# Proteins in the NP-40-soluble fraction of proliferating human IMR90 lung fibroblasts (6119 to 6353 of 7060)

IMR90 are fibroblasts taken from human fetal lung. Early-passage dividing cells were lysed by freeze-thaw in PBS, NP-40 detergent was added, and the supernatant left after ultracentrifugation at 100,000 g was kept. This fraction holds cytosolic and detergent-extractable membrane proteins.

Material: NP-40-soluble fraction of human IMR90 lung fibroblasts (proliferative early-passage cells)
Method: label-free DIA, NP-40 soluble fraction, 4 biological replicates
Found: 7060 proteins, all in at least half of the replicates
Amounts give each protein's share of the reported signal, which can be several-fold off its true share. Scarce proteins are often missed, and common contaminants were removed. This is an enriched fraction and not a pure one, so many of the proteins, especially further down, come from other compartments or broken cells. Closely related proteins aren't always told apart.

Symbol,Name,Share (ppm),Detected in,Known location
PBLD,Phenazine biosynthesis-like domain-containing protein,8.9,4/4,
EIF1,Eukaryotic translation initiation factor 1,8.9,4/4,cytoplasm
THADA,tRNA (32-2'-O)-methyltransferase regulator THADA,8.9,4/4,
RASA2,Ras GTPase-activating protein 2,8.9,4/4,cytoplasm and perinuclear region
AMOTL2,Angiomotin-like protein 2,8.9,4/4,recycling endosome and cytoplasm
H1-2,Histone H1.2,8.9,4/4,nucleus and chromosome
ROR2,Tyrosine-protein kinase transmembrane receptor ROR2,8.9,4/4,cell membrane
CCDC186,Coiled-coil domain-containing protein 186,8.9,4/4,
TUBGCP3,Gamma-tubulin complex component 3,8.9,4/4,cytoplasm and cytoskeleton
ZC3H7A,Zinc finger CCCH domain-containing protein 7A,8.9,4/4,nucleus
INTS1,Integrator complex subunit 1,8.9,4/4,nucleus
MED8,Mediator of RNA polymerase II transcription subunit 8,8.8,4/4,nucleus
DOP1B,Protein DOP1B,8.8,4/4,early endosome membrane and Golgi
OSBP2,Oxysterol-binding protein 2,8.8,2/4,membrane and cytoplasmic vesicle
SLC2A12,"Solute carrier family 2, facilitated glucose transporter member 12",8.8,4/4,cell membrane and endomembrane system
ARHGAP29,Rho GTPase-activating protein 29,8.8,4/4,
DCAF11,DDB1- and CUL4-associated factor 11,8.8,4/4,
INSR,Insulin receptor,8.8,4/4,cell membrane and late endosome
MPLKIP,M-phase-specific PLK1-interacting protein,8.8,3/4,nucleus and cytoplasm
FAM98C,Protein FAM98C,8.7,3/4,
HDAC4,Histone deacetylase 4,8.7,4/4,nucleus and cytoplasm
ARID3A,AT-rich interactive domain-containing protein 3A,8.7,4/4,nucleus and cytoplasm
DLG3,Disks large homolog 3,8.7,4/4,
GMEB1,Glucocorticoid modulatory element-binding protein 1,8.7,4/4,nucleus and cytoplasm
RBM15,RNA-binding protein 15,8.7,4/4,nucleus and nucleoplasm
PLK1,Serine/threonine-protein kinase PLK1,8.7,4/4,nucleus and chromosome
ABCG2,Broad substrate specificity ATP-binding cassette transporter ABCG2,8.7,4/4,cell membrane and apical cell membrane
MEN1,Menin,8.7,4/4,nucleus
LRCH1,Leucine-rich repeat and calponin homology domain-containing protein 1,8.7,4/4,cytoplasm
BCDIN3D,RNA 5'-monophosphate methyltransferase,8.6,4/4,cytoplasm
UBXN2A,UBX domain-containing protein 2A,8.6,4/4,Golgi and endoplasmic reticulum
KIF18B,Kinesin-like protein KIF18B,8.6,3/4,nucleus and cytoplasm
ERCC3,General transcription and DNA repair factor IIH helicase/translocase subunit XPB,8.6,4/4,nucleus
RSRC1,Serine/Arginine-related protein 53,8.6,2/4,nucleus and cytoplasm
FER,Tyrosine-protein kinase Fer,8.6,4/4,cytoplasm and cytoskeleton
CABIN1,Calcineurin-binding protein cabin-1,8.6,4/4,nucleus
ETNK1,Ethanolamine kinase 1,8.6,4/4,cytoplasm
CHUK,Inhibitor of nuclear factor kappa-B kinase subunit alpha,8.6,4/4,cytoplasm and nucleus
TUBGCP4,Gamma-tubulin complex component 4,8.6,4/4,cytoplasm and cytoskeleton
ATG2A,Autophagy-related protein 2 homolog A,8.5,4/4,preautophagosomal structure membrane and lipid droplet
ITPRIP,"Inositol 1,4,5-trisphosphate receptor-interacting protein",8.5,4/4,cell membrane and nucleus
TATDN3,Deoxyribonuclease TATDN3,8.5,4/4,nucleus
IFT74,Intraflagellar transport protein 74 homolog,8.5,4/4,cell projection and cilium
ERO1B,ERO1-like protein beta,8.5,4/4,endoplasmic reticulum
TAPT1,Transmembrane anterior posterior transformation protein 1 homolog,8.5,4/4,cytoplasm and cytoskeleton
ABCA1,P-type phospholipid transporter,8.5,4/4,
EFNB2,Ephrin-B2,8.5,4/4,cell membrane and cell junction
AADAT,"Kynurenine/alpha-aminoadipate aminotransferase, mitochondrial",8.4,4/4,mitochondrion
ANKHD1,Ankyrin repeat and KH domain-containing protein 1,8.4,4/4,cytoplasm
SLC15A3,Solute carrier family 15 member 3,8.4,4/4,lysosome and endosome membrane
DNAJC21,DnaJ homolog subfamily C member 21,8.4,4/4,cytoplasm and nucleus
CASP2,Caspase-2,8.4,4/4,
ANKRD17,Ankyrin repeat domain-containing protein 17,8.4,4/4,cytoplasm and nucleus
PIGN,GPI ethanolamine phosphate transferase 1,8.3,4/4,endoplasmic reticulum
GFER,FAD-linked sulfhydryl oxidase ALR,8.3,4/4,mitochondrion and cytoplasm
TMEM35B,Transmembrane protein 35B,8.3,4/4,membrane
FHIP2B,FHF complex subunit HOOK-interacting protein 2B,8.3,4/4,
TANGO2,Transport and Golgi organization protein 2 homolog,8.3,4/4,cytoplasm and mitochondrion
WASHC2A,WASH complex subunit 2A,8.3,4/4,early endosome membrane and cell membrane
PPP2R3C,Serine/threonine-protein phosphatase 2A regulatory subunit B'' subunit gamma,8.3,4/4,nucleus and cytoplasm
TMCO4,Transmembrane and coiled-coil domain-containing protein 4,8.3,4/4,membrane
ARHGEF10L,Rho guanine nucleotide exchange factor 10-like protein,8.3,4/4,cytoplasm
ACSS3,"Acyl-CoA synthetase short-chain family member 3, mitochondrial",8.2,4/4,mitochondrion
SMG7,Nonsense-mediated mRNA decay factor,8.2,4/4,
SEMA3D,Semaphorin-3D,8.2,3/4,secreted
NAT1,Arylamine N-acetyltransferase 1,8.2,4/4,cytoplasm
FBXO38,F-box only protein 38,8.2,4/4,cytoplasm and cytosol
SELENOK,Selenoprotein K,8.2,4/4,endoplasmic reticulum and cell membrane
WDHD1,WD repeat and HMG-box DNA-binding protein 1,8.2,4/4,nucleus and nucleoplasm
ATF7IP,Activating transcription factor 7-interacting protein 1,8.2,4/4,nucleus
ADGRA2,Adhesion G protein-coupled receptor A2,8.2,4/4,cell membrane and cell projection
BLTP3B,Bridge-like lipid transfer protein family member 3B,8.2,4/4,cytoplasm and cytosol
ABCD3,ATP-binding cassette sub-family D member 3,8.2,4/4,peroxisome
MAPK12,Mitogen-activated protein kinase 12,8.2,4/4,cytoplasm and nucleus
LDB1,LIM domain-binding protein 1,8.2,4/4,nucleus
ISY1,Pre-mRNA-splicing factor ISY1 homolog,8.1,4/4,nucleus
SLC25A14,Brain mitochondrial carrier protein 1,8.1,4/4,mitochondrion
PUSL1,tRNA pseudouridine synthase-like 1,8.1,4/4,
DNAJC1,DnaJ homolog subfamily C member 1,8.1,4/4,endoplasmic reticulum and nucleus
NAP1L5,Nucleosome assembly protein 1-like 5,8.1,4/4,nucleus
TNIP1,TNFAIP3-interacting protein 1,8.1,4/4,cytoplasm and nucleus
RAD51AP1,RAD51-associated protein 1,8.1,4/4,chromosome and nucleus
GPATCH1,G patch domain-containing protein 1,8.1,2/4,
MTNAP1,Mitochondrial nucleoid-associated protein 1,8.1,4/4,mitochondrion
CNOT11,CCR4-NOT transcription complex subunit 11,8.1,4/4,cytoplasm and nucleus
IRF2,Interferon regulatory factor 2,8.1,2/4,nucleus
SVIL,Supervillin,8,4/4,cell membrane and cytoplasm
ROGDI,Protein rogdi homolog,8,4/4,nucleus and presynapse
RSPRY1,RING finger and SPRY domain-containing protein 1,8,4/4,secreted
RINT1,RAD50-interacting protein 1,8,3/4,cytoplasm and endoplasmic reticulum
ARHGEF28,Rho guanine nucleotide exchange factor 28,8,4/4,cytoplasm and cell membrane
RNASEL,2-5A-dependent ribonuclease,8,3/4,cytoplasm and mitochondrion
FECH,"Ferrochelatase, mitochondrial",8,4/4,mitochondrion
GLI2,Zinc finger protein GLI2,8,4/4,nucleus and cytoplasm
NCAPG2,Condensin-2 complex subunit G2,7.9,4/4,nucleus
LONP2,"Lon protease homolog 2, peroxisomal",7.9,4/4,peroxisome
ALDH3A2,Aldehyde dehydrogenase family 3 member A2,7.9,4/4,microsome membrane and endoplasmic reticulum
SDCCAG8,Serologically defined colon cancer antigen 8,7.9,4/4,cytoplasm and cytoskeleton
ZCCHC3,Zinc finger CCHC domain-containing protein 3,7.9,4/4,cytoplasm
CIC,Protein capicua homolog,7.9,4/4,nucleus
EYA4,Protein phosphatase EYA4,7.8,4/4,cytoplasm and nucleus
SLC19A2,Thiamine transporter 1,7.8,4/4,cell membrane
MIB1,E3 ubiquitin-protein ligase MIB1,7.8,4/4,cytoplasm and cytoskeleton
CHD3,Chromodomain-helicase-DNA-binding protein 3,7.8,4/4,nucleus and pml body
PRRC2B,Protein PRRC2B,7.8,4/4,
UTP4,U3 small nucleolar RNA-associated protein 4 homolog,7.8,4/4,nucleus and nucleolus
CEP83,Centrosomal protein of 83 kDa,7.7,3/4,cytoplasm and cytoskeleton
KIFC3,Kinesin-like protein KIFC3,7.7,4/4,cell junction and adherens junction
DHX34,Probable ATP-dependent RNA helicase DHX34,7.7,4/4,
NDUFA1,NADH dehydrogenase [ubiquinone] 1 alpha subcomplex subunit 1,7.7,2/4,mitochondrion
RBM23,Probable RNA-binding protein 23,7.7,4/4,nucleus
CDK17,Cyclin-dependent kinase 17,7.7,4/4,
STRBP,Spermatid perinuclear RNA-binding protein,7.7,4/4,cytoplasm
SIPA1L3,Signal-induced proliferation-associated 1-like protein 3,7.7,4/4,apical cell membrane
PCDH7,Protocadherin 7,7.7,4/4,
NFKBIE,NF-kappa-B inhibitor epsilon,7.7,4/4,cytoplasm
MED14,Mediator of RNA polymerase II transcription subunit 14,7.7,4/4,nucleus
HERC1,Probable E3 ubiquitin-protein ligase HERC1,7.7,4/4,membrane and cytoplasm
PRPF38A,Pre-mRNA-splicing factor 38A,7.7,2/4,nucleus
RPAP2,Putative RNA polymerase II subunit B1 CTD phosphatase RPAP2,7.6,4/4,cytoplasm and nucleus
LIMK1,LIM domain kinase 1,7.6,4/4,cytoplasm and nucleus
MED1,Mediator of RNA polymerase II transcription subunit 1,7.6,4/4,nucleus
CETN2,Centrin-2,7.6,4/4,cytoplasm and cytoskeleton
GCAT,"2-amino-3-ketobutyrate coenzyme A ligase, mitochondrial",7.6,4/4,mitochondrion and nucleus
MTFMT,"Methionyl-tRNA formyltransferase, mitochondrial",7.6,4/4,mitochondrion
TTC33,Tetratricopeptide repeat protein 33,7.6,4/4,
CDC37L1,Hsp90 co-chaperone Cdc37-like 1,7.6,4/4,cytoplasm
MYO5A,Unconventional myosin-Va,7.6,4/4,
ZWILCH,Protein zwilch homolog,7.6,4/4,chromosome and centromere
C16orf87,UPF0547 protein C16orf87,7.6,4/4,
FGFR1,Fibroblast growth factor receptor 1,7.5,3/4,cell membrane and nucleus
TBC1D20,TBC1 domain family member 20,7.5,4/4,membrane
UBR3,E3 ubiquitin-protein ligase UBR3,7.5,4/4,membrane
SEMA3F,Semaphorin-3F,7.5,4/4,secreted
TP53BP2,Apoptosis-stimulating of p53 protein 2,7.5,4/4,cytoplasm and perinuclear region
SAMD1,Sterile alpha motif domain-containing protein 1,7.5,4/4,nucleus and chromosome
FBN2,Fibrillin-2,7.5,4/4,secreted and extracellular space
HAUS2,HAUS augmin-like complex subunit 2,7.5,4/4,cytoplasm and cytoskeleton
ZFPL1,Zinc finger protein-like 1,7.5,4/4,Golgi
PRDM10,PR domain zinc finger protein 10,7.5,4/4,nucleus
WDSUB1,"WD repeat, SAM and U-box domain-containing protein 1",7.4,4/4,
BDKRB2,B2 bradykinin receptor,7.4,3/4,cell membrane
SERPING1,Plasma protease C1 inhibitor,7.4,2/4,secreted
SDSL,Serine dehydratase-like,7.4,4/4,
REEP2,Receptor expression-enhancing protein 2,7.4,4/4,membrane
KPTN,KICSTOR complex protein kaptin,7.4,4/4,lysosome and cell projection
SYNE2,Nesprin-2,7.4,4/4,nucleus and sarcoplasmic reticulum membrane
FAM20C,Extracellular serine/threonine protein kinase FAM20C,7.4,4/4,Golgi and secreted
ASAP3,"Arf-GAP with SH3 domain, ANK repeat and PH domain-containing protein 3",7.4,4/4,cytoplasm
LAS1L,Ribosomal biogenesis protein LAS1L,7.4,4/4,nucleus and nucleolus
KIAA1549,UPF0606 protein KIAA1549,7.4,4/4,membrane and cell projection
ZBTB33,Transcriptional regulator Kaiso,7.4,3/4,nucleus and cytoplasm
ATAD3B,ATPase family AAA domain-containing protein 3B,7.4,2/4,mitochondrion
LARGE1,Xylosyl- and glucuronyltransferase LARGE1,7.4,4/4,Golgi
GFOD2,Glucose-fructose oxidoreductase domain-containing protein 2,7.4,4/4,secreted and extracellular space
SLC35B1,Solute carrier family 35 member B1,7.4,4/4,endoplasmic reticulum
HECW2,E3 ubiquitin-protein ligase HECW2,7.4,4/4,cytoplasm and cytoskeleton
MINK1,Misshapen-like kinase 1,7.3,4/4,cytoplasm and postsynaptic density
USP1,Ubiquitin carboxyl-terminal hydrolase 1,7.3,4/4,nucleus
RAB7B,Ras-related protein Rab-7b,7.3,4/4,late endosome and lysosome
GPAT3,Glycerol-3-phosphate acyltransferase 3,7.3,4/4,endoplasmic reticulum
ZNHIT6,Box C/D snoRNA protein 1,7.3,4/4,
SETDB1,Histone-lysine N-methyltransferase SETDB1,7.3,4/4,nucleus and cytoplasm
ARNT,Aryl hydrocarbon receptor nuclear translocator,7.3,4/4,nucleus
UBR2,E3 ubiquitin-protein ligase UBR2,7.3,4/4,nucleus and chromosome
CLASP2,CLIP-associating protein 1,7.3,4/4,
LRP4,Low-density lipoprotein receptor-related protein 4,7.3,4/4,cell membrane
HACE1,E3 ubiquitin-protein ligase HACE1,7.3,4/4,Golgi and cytoplasm
NFATC4,"Nuclear factor of activated T-cells, cytoplasmic 4",7.3,4/4,cytoplasm and nucleus
RBM19,Probable RNA-binding protein 19,7.3,4/4,nucleus and nucleolus
MDN1,Midasin,7.2,4/4,nucleus and nucleolus
DENND2B,DENN domain-containing protein 2B,7.2,4/4,cytoplasm and cell cortex
FOXJ3,Forkhead box protein J3,7.2,4/4,nucleus
ADAMTS2,A disintegrin and metalloproteinase with thrombospondin motifs 2,7.2,4/4,secreted and extracellular space
CDK8,Cyclin-dependent kinase 8,7.2,4/4,nucleus
DHX32,Putative pre-mRNA-splicing factor ATP-dependent RNA helicase DHX32,7.2,4/4,nucleus and mitochondrion
CEP350,Centrosome-associated protein 350,7.2,3/4,cytoplasm and cytoskeleton
SSBP2,Single-stranded DNA-binding protein 2,7.2,4/4,nucleus
SUGCT,Succinyl-CoA:glutarate CoA-transferase,7.2,4/4,mitochondrion
CDC42EP2,Cdc42 effector protein 2,7.2,4/4,endomembrane system and cytoplasm
ORC5,Origin recognition complex subunit 5,7.2,4/4,nucleus and chromosome
CDKN1B,Cyclin-dependent kinase inhibitor 1B,7.2,4/4,nucleus and cytoplasm
ZDHHC3,Palmitoyltransferase ZDHHC3,7.1,4/4,Golgi
PPP1R3D,Protein phosphatase 1 regulatory subunit 3D,7.1,4/4,
CHCHD6,MICOS complex subunit MIC25,7.1,4/4,mitochondrion
FAM219B,Protein FAM219B,7.1,4/4,
AOC1,Diamine oxidase [copper-containing],7.1,2/4,secreted and extracellular space
ZNF185,Zinc finger protein 185,7.1,4/4,cytoplasm and cytoskeleton
TCEAL4,Transcription elongation factor A protein-like 4,7.1,4/4,nucleus
PHLPP2,PH domain leucine-rich repeat-containing protein phosphatase 2,7.1,3/4,cytoplasm and membrane
POLG,DNA polymerase subunit gamma-1,7.1,4/4,mitochondrion
USP46,Ubiquitin carboxyl-terminal hydrolase 46,7.1,4/4,cytoplasm
RIOK3,Serine/threonine-protein kinase RIO3,7.1,4/4,cytoplasm
ATF7,Cyclic AMP-dependent transcription factor ATF-7,7,4/4,nucleus and nucleoplasm
TNFAIP2,Tumor necrosis factor alpha-induced protein 2,7,4/4,
PRXL2C,Peroxiredoxin-like 2C,7,4/4,
ZNF358,Zinc finger protein 358,7,4/4,nucleus
SHTN1,Shootin-1,7,4/4,perikaryon and cell projection
RPS6KB2,Ribosomal protein S6 kinase beta-2,7,4/4,cytoplasm and nucleus
VLDLR,Very low-density lipoprotein receptor,6.9,4/4,cell membrane and membrane
CP,Ceruloplasmin,6.9,2/4,secreted
SCN9A,Sodium channel protein type 9 subunit alpha,6.9,4/4,cell membrane and cell projection
RPUSD3,Mitochondrial mRNA pseudouridine synthase RPUSD3,6.9,4/4,mitochondrion
PI4KA,Phosphatidylinositol 4-kinase alpha,6.9,4/4,cytoplasm and cell membrane
KANK1,KN motif and ankyrin repeat domain-containing protein 1,6.9,4/4,cytoplasm and cell cortex
KLC4,Kinesin light chain 4,6.9,4/4,cytoplasm and cytoskeleton
ALOXE3,"Arachidonate lipoxygenase 3, isoform CRA_a",6.9,2/4,
RBMX2,"RNA-binding motif protein, X-linked 2",6.9,2/4,nucleus
SGF29,SAGA-associated factor 29,6.9,4/4,nucleus
KCTD7,BTB/POZ domain-containing protein KCTD7,6.9,4/4,cell membrane and cytoplasm
SLC35F5,Solute carrier family 35 member F5,6.9,4/4,membrane
TRMT10A,tRNA methyltransferase 10 homolog A,6.9,4/4,nucleus and nucleolus
PAG1,Phosphoprotein associated with glycosphingolipid-enriched microdomains 1,6.9,4/4,cell membrane
CIAO3,Cytosolic iron-sulfur assembly component 3,6.9,4/4,
AMOTL1,Angiomotin-like protein 1,6.8,4/4,cell junction and tight junction
SLC30A4,Probable proton-coupled zinc antiporter SLC30A4,6.8,4/4,endosome membrane and late endosome membrane
IRAG1,"Inositol 1,4,5-triphosphate receptor associated 1",6.8,4/4,cytoplasm and perinuclear region
ATN1,Atrophin-1,6.8,4/4,nucleus and cytoplasm
RFX5,DNA-binding protein RFX5,6.8,4/4,nucleus
EGR1,Early growth response protein 1,6.8,4/4,nucleus and cytoplasm
STRIP2,Striatin-interacting protein 2,6.8,4/4,cytoplasm
TLK1,Serine/threonine-protein kinase tousled-like 1,6.8,4/4,nucleus
CTTNBP2,Cortactin-binding protein 2,6.8,4/4,cytoplasm and cell cortex
AFF4,AF4/FMR2 family member 4,6.7,4/4,nucleus and chromosome
DUS2,tRNA-dihydrouridine(20) synthase [NAD(P)+]-like,6.7,4/4,cytoplasm and endoplasmic reticulum
ADCY9,Adenylate cyclase type 9,6.7,4/4,cell membrane
DENND4A,C-myc promoter-binding protein,6.7,3/4,nucleus
DCAF5,DDB1- and CUL4-associated factor 5,6.7,4/4,
PDSS1,All trans-polyprenyl-diphosphate synthase PDSS1,6.7,4/4,mitochondrion
GTSE1,G2 and S phase-expressed protein 1,6.7,4/4,cytoplasm and cytoskeleton
BRAF,Serine/threonine-protein kinase B-raf,6.7,4/4,nucleus and cytoplasm
C19orf47,Uncharacterized protein C19orf47,6.7,4/4,
RWDD2B,RWD domain-containing protein 2B,6.7,4/4,
SESN2,Sestrin-2,6.6,4/4,cytoplasm
METTL14,N(6)-adenosine-methyltransferase non-catalytic subunit METTL14,6.6,4/4,nucleus